**Mus musculus Phlda1 Pleckstrin homology-like domain family A member 1 [Q62392]**

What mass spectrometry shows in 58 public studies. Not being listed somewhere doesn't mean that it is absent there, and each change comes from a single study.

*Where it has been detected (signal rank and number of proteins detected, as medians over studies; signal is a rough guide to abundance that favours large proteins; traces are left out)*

* Hepa 1-6 cells; rank 2900 of 6100 (2 studies, 2800 to 3000)
* liver; rank 2900 of 5800 (34 studies, middle half 2400 to 3400)
* spinal cord stem cell cultures; rank 3000 of 4900 (1 study)
* submandibular gland; rank 2700 of 3900 (1 study)
* embryonic fibroblasts; rank 4000 of 7300 (2 studies, 3700 to 4200)
* small cell lung cancer cells; rank 3500 of 5700 (1 study)
* hepatocytes; rank 5100 of 7600 (3 studies, 2300 to 5200)
* cerebral cortex; rank 5800 of 8600 (1 study)
* hepatoma cells; rank 5900 of 8600 (1 study)

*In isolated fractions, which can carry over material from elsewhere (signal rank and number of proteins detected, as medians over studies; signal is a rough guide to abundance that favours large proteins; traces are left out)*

* liver, extracellular matrix; rank 740 of 2800 (1 study)

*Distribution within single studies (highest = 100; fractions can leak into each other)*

* liver 100, brain 33, kidney 24
* hippocampus 100, olfactory bulb 97, frontal cortex 83, septum 66, down to tectum 46
* fractions of 4T1 cells: small extracellular vesicles 100, blebbisomes 54, motile vesicles 28, large extracellular vesicles 19

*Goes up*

* decellularized extracellular matrix of colon from mice; DSS colitis day 10 vs healthy: 2.6× (n=5)
* EpCAM+ colonic epithelial cells sorted from distal colon of C57BL/6 mice; wild-type C. rodentium-attached cells (6 dpi) vs uninfected: 1.4× (n=3)
* EpCAM+ colonic epithelial cells sorted from distal colon of C57BL/6 mice; CRM12 C. rodentium-attached cells (6 dpi) vs uninfected: 1.4× (n=3)
* liver of BALB/c nude mice; SEKI melanoma xenograft cachexia vs tumour-free controls, females: 1.8× (n=2)
* liver of male C57BL/6 mice; NPLC0393 vs no NPLC0393, both with CCl4: 1.5× (n=3)
* liver of C57BL/6J mice; 4 weeks vs 1 week of age: 2.6× (n=10)
* liver of adult male CD2F1 mice; C26 tumour-bearing cachexia vs PBS control, both vehicle-treated: 1.5× (n=4)
* liver of mice; treadmill exercise training vs sedentary, both on a high-fat diet: 2.8× (n=8)
* mouse MH22a hepatoma cells; tirapazamine-resistant subline (kept in 5 µM tirapazamine) vs parental line: 1.4× (n=3)
* pancreas of mice; Navitoclax vs vehicle in cerulein-induced acute pancreatitis: quantified only in AP + Navitoclax (n=6)

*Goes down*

* in vitro activated cytotoxic T lymphocytes from mouse, maintained in IL-2; cycloheximide vs none, during 4.5 h anti-CD3 restimulation, wild type: quantified only in WT TCR 4.5 h (n=4)
* in vitro activated cytotoxic T lymphocytes from mouse, maintained in IL-2; cycloheximide vs none, during 4.5 h anti-CD3 restimulation, Usp30 knockout: quantified only in KO TCR 4.5 h (n=4)
* TRF2ts Trf2-/-;p53-/- mouse embryonic fibroblasts; LB100 vs control shRNA without drug, both after 3 h telomere uncapping at 37 °C: 1.6× (n=3)
* mouse Hepa1-6 hepatoma cells; 6-AN/Cys@ZIF-8 (24 h) vs untreated: 2.3× (n=4)
* mitochondria isolated from liver of adult C3H/HeJ mice; DEN-induced tumor vs saline-treated liver: 7.6× (n=8)
* mitochondria isolated from liver of adult C3H/HeJ mice; DEN-induced tumor vs nontumor tissue of DEN-treated mice: 7.2× (n=9)
* liver of mice; CDAHFD vs regular chow: 1.6× (n=6)
* liver of male C57BL/6 mice; CCl4 vs olive oil control: 1.5× (n=3)
* livers of adult female mice after 24 h fasting; hepatocyte Tsc1 knockout with RagA GTP vs wild type: 1.4× (n=4)
* liver of mice; high-fat diet vs normal chow diet: 5.5× (n=8)

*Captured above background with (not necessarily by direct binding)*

* biotinylated proteins captured from hippocampal CA1 of mice; PSD95-TurboID in stratum oriens vs control TurboID: 2.7× (n=4)

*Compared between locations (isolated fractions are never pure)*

* extracellular vesicles from mouse 4T1 breast cancer cells; MoVes vs small EVs: 2.9× lower (n=3)
* Mus musculus; cerebellum vs frontal cortex: 2.3× lower (n=8)
* Mus musculus; liver vs brain: 8.3× higher (n=2)
* Mus musculus; liver vs brain: 3× higher (n=2)